**USP46 Ubiquitin carboxyl-terminal hydrolase 46, Homo sapiens**

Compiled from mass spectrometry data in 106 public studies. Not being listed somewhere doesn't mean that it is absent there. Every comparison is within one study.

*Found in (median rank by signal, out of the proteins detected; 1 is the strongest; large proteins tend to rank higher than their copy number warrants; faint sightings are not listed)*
  temporal cortex | #1100 of 5300 (1 study)
  Purkinje cells | #1600 of 3400 (1 study)
  premotor cortex | #1700 of 3700 (1 study)
  cerebellum | #1800 of 3600 (2 studies, 1500 to 2200)
  parietal cortex | #1900 of 3700 (1 study)
  brain | #2300 of 4900 (4 studies, 1600 to 3300)
  iPSC-derived cortical neurons | #2200 of 4600 (1 study)
  glioma stem cells | #2800 of 7000 (1 study)
  occipital cortex | #2100 of 3800 (1 study)
  temporal lobe | #2100 of 3800 (1 study)
  frontal cortex | #2100 of 3700 (3 studies, 1600 to 2600)
  cerebral organoids | #2800 of 6500 (2 studies, 2500 to 3100)
  perirhinal cortex | #2700 of 4900 (1 study)
  iPSC-derived midbrain progenitor cells | #3200 of 6700 (1 study)
  pancreas | #3200 of 6200 (1 study)
  iPSC-derived cardiomyocytes | #3900 of 8800 (2 studies, 1600 to 6100)
  HAP1 cells | #3900 of 7800 (4 studies, 2700 to 4400)
  hTERT RPE-1 cells | #3900 of 7800 (2 studies, 3100 to 4600)
  entorhinal cortex | #3100 of 4800 (1 study)
  trophectoderm-like cells | #4200 of 8600 (1 study)
  hippocampus | #3200 of 4800 (1 study)
  white matter | #3900 of 6900 (1 study)
  KYSE-270 cells | #4300 of 8300 (1 study)
  induced neurons | #4400 of 8700 (2 studies, 2800 to 6000)
  U2OS cells | #4300 of 8300 (2 studies, 3700 to 5000)
  organotypic epidermis | #3900 of 6700 (1 study)
  A2780 cells | #3400 of 4900 (1 study)
  retinal pigment epithelium | #4100 of 7100 (1 study)
  H441 cells | #4300 of 7700 (2 studies, 4000 to 4700)
  IGROV1 cells | #3500 of 5200 (1 study)
  prostate cancer cells | #4900 of 9600 (1 study)
  MRC-5 cells | #3800 of 5900 (1 study)
  IMR-90 cells | #4600 of 8500 (1 study)
  induced pluripotent stem cells | #4500 of 7800 (5 studies, 3500 to 4900)
  HepG2 cells | #4800 of 8200 (5 studies, 3200 to 6700)
  HEK293T cells | #4800 of 8100 (5 studies, 4100 to 5800)
  Ishikawa cells | #4400 of 6800 (1 study)
  embryonic stem cells | #4500 of 7200 (1 study)
  MRC-5 cells (Homo sapiens with Simian adenovirus Y25 with Severe acute respiratory syndrome coronavirus 2) | #4100 of 5900 (1 study)
  BE(2)-C cells | #4600 of 7400 (1 study)
  medulloblastoma | #4900 of 8200 (1 study)
  A549 cells (Homo sapiens with Influenza A virus) | #5100 of 8800 (2 studies, 5000 to 5200)
  medulloblastoma tumor | #4900 of 8300 (1 study)
  HEK293 cells | #4900 of 7700 (7 studies, 3100 to 5500)
  LM2 cells | #4700 of 7100 (1 study)
  PC-3 cells | #5100 of 7900 (2 studies, 3900 to 6300)
  A549 cells | #5500 of 9400 (2 studies, 5400 to 5700)
  ARPE-19 cells | #5300 of 8300 (1 study)
  lymphoma cell lines | #5500 of 9100 (1 study)
  iPSC-derived neurons | #5300 of 8200 (2 studies, 5100 to 5400)
  D283 Med cells | #5700 of 9600 (1 study)
  TT cells | #5300 of 8100 (1 study)
  SH-SY5Y cells | #5600 of 9000 (4 studies, 3900 to 6100)
  kidney tubular epithelial cells | #5700 of 9200 (1 study)
  NALM-6 cells | #5400 of 8100 (1 study)
  KCNR cells | #5600 of 8700 (1 study)
  MAST109 cells | #5700 of 8700 (1 study)
  Flp-In T-REx 293 cells | #5500 of 8300 (1 study)
  MCF7 cells | #5800 of 8900 (1 study)
  Mast97 cells | #5800 of 8700 (1 study)
  ovarian tumor | #6000 of 8900 (1 study)
  iPSC-derived dopaminergic neurons | #6100 of 8800 (1 study)

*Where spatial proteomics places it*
  plasma membrane (UniProt gives cytoplasm) | fibroblasts, HEK293 cells
  cytoplasm | MRC-5 cells
  Golgi apparatus, including endosome and lysosome (UniProt gives cytoplasm) | MCF7 cells
  golgi apparatus (UniProt gives cytoplasm) | SGBS adipocytes

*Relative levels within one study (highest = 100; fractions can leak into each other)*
  HCC1954 cells 100, HCC1187 cells 91, SK-BR-3 cells 75, LCC2 cells 64, down to BT-549 cells 51
  HCC1419 cells 100, CAL-51 cells 95, MCF7 cells 77, HCC1143 cells 76, down to SUM149PT cells 52
  697 cells 100, NALM-16 cells 100, RCH-ACV cells 82, COG-LL-402h cells 79, down to P12-ICHIKAWA cells 28
  KYSE-270 cells 100, TT cells 52, COR-L24 cells 38, SU.86.86 cells 25

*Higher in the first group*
  human ASC/TERT1 adipose-derived mesenchymal stem cells carrying an empty vector | osteogenic induction for 14 days vs growth medium (day 0), mock control cells | 3.6-fold (n=3)
  10-week cortical organoids differentiated from human induced pluripotent stem cells vs human induced pluripotent stem cells (UCLiOO017-A-1 line) | cortical organoids (IDMA medium) vs undifferentiated iPSCs | quantified only in IDMA organoid (n=3)
  human HEK293 Flp-In T-REx cells expressing PSMA4-miniTurbo | MG132 (20 µM, 4 h) vs untreated | 2.4-fold (n=4)
  proliferative early-passage human IMR90 lung fibroblasts | serum starvation (0.01% FBS, 1 day) vs complete medium | 1.9-fold (n=3)
  induced hepatocytes differentiated from human iPSCs in culture vs human induced pluripotent stem cells | induced hepatocytes vs iPSCs, both control | 1.8-fold (n=5)
  H9 human embryonic stem cells differentiating into induced neurons by NGN2 induction | day 8 vs day 0 of neuronal differentiation | 1.3-fold (n=2)
  H9 human embryonic stem cells differentiating into induced neurons by NGN2 induction | day 10 vs day 0 of neuronal differentiation | 1.4-fold (n=2)
  H9 human embryonic stem cells differentiating into induced neurons by NGN2 induction | day 12 vs day 0 of neuronal differentiation | 1.6-fold (n=2)
  human iPSC-derived cells carrying doxycycline-inducible NGN2, cultured feeder-free | day 7 of neuronal induction vs undifferentiated iPSCs | 1.7-fold (n=3)
  human iPSC-derived cells carrying doxycycline-inducible NGN2, cultured feeder-free | day 14 of neuronal induction vs undifferentiated iPSCs | 2-fold (n=3)
  human induced pluripotent stem cells 201B7 vs human dermal fibroblasts HDF1388 in culture | iPSC 201B7 vs parental dermal fibroblasts | 3.8-fold (n=3)
  human iPSC-derived cardiomyocytes | day 60 vs day 5 of maturation, cTnC D65A mutant | 3.9-fold (n=3)
  human KOLF2.1J iPSCs differentiated into neurons in culture | day 7 of neuronal differentiation vs undifferentiated iPSCs | 2.2-fold (n=5)
  human KOLF2.1J iPSCs differentiated into neurons in culture | day 10 of neuronal differentiation vs undifferentiated iPSCs | 2.2-fold (n=5)
  human KOLF2.1J iPSCs differentiated into neurons in culture | day 14 of neuronal differentiation vs undifferentiated iPSCs | 1.9-fold (n=5)
  human KOLF2.1J iPSCs differentiated into neurons in culture | day 21 of neuronal differentiation vs undifferentiated iPSCs | 2.3-fold (n=5)
  human KOLF2.1J iPSCs differentiated into neurons in culture | day 28 of neuronal differentiation vs undifferentiated iPSCs | 2.6-fold (n=5)
  human Ff-I01 iPSCs differentiated into hepatocyte-like cells in 2D culture | day 13 of differentiation vs day 0 iPSCs | 1.6-fold (n=3)
  human Ff-I01 iPSCs differentiated into hepatocyte-like cells in 2D culture | day 17 of differentiation vs day 0 iPSCs | 2.7-fold (n=2)
  human Ff-I01 iPSCs differentiated into hepatocyte-like cells in 2D culture | day 21 of differentiation vs day 0 iPSCs | 1.8-fold (n=3)
  human LUHMES cells differentiated towards neurons in culture | day 15 of differentiation vs day 0, wild type | 1.9-fold (n=3)
  human PC3 prostate cancer cells vs human RWPE-1 benign prostate epithelial cells | PC3 prostate cancer cells vs benign RWPE-1 cells, both in MEM | 1.7-fold (n=3)
  human ReNcell neural stem cells differentiated into neurons | day 8 vs day 0 of neuronal induction, 2D culture | 1.4-fold (n=2)
  human ReNcell neural stem cells differentiated into neurons | day 18 vs day 0 of neuronal induction, 2D culture | 1.7-fold (n=2)
  human ReNcell neural stem cells differentiated into neurons | day 8 vs day 0 of neuronal induction, 3D culture | 1.5-fold (n=2)
  human ReNcell neural stem cells differentiated into neurons | day 18 vs day 0 of neuronal induction, 3D culture | 1.6-fold (n=2)
  PMA-differentiated human THP-1 macrophages vs human THP-1 cells | PMA-differentiated M0 macrophages vs undifferentiated THP-1 monocytes | 1.8-fold (n=3)

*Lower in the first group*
  primary human brain astrocytes cultured from healthy cortical tissue | HIV-1 and SARS-CoV-2 co-infection vs mock | 1.4-fold (n=3)
  laser-microdissected inner epidermis (excluding stratum corneum) of human skin biopsies | lesional psoriasis skin vs healthy control skin | 1.8-fold (n=8)
  human LX2 hepatic stellate cells | A-83-01 vs no inhibitor, both with TGFb | 1.8-fold (n=3)
  tissue-engineered human veins | reconditioning with whole blood vs decellularized | 1.4-fold (n=15)

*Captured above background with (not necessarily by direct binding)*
  streptavidin pull-downs from human Flp-In T-REx HEK293 cells expressing BirA* fusion proteins, treated with tetracycline and biotin | EPHB6-BirA*-FLAG pull-down vs YFP-BirA*-FLAG control | quantified only in EPHB6 bait (n=3)
  streptavidin pull-downs from human HEK293 T-REx cells expressing BirA*-FLAG fusions, induced with tetracycline and treated with biotin | EPHA2-BirA*-FLAG BioID vs YFP-BirA*-FLAG control | quantified only in EPHA2 BioID (n=3)
  anti-HA pull-downs from human SH-SY5Y neuroblastoma cell lysates | HA-Ub-PA probe pull-down vs no-probe control | quantified only in probe, DMSO (n=2)

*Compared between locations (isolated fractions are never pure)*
  extracellular vesicles from conditioned medium of human Jurkat cells | 30,000 g pellet vs 10,000 g pellet | 2.3-fold higher (n=3)